# A0ABI7YRC6 – Peroxiredoxin-5 in Felis catus

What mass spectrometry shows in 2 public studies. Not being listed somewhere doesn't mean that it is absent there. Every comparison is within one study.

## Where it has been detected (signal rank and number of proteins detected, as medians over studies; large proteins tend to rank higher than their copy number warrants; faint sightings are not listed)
• brain: no. 110 of 1300 (1 study)
• renal medulla: no. 270 of 2400 (1 study)
• renal cortex: no. 480 of 2600 (1 study)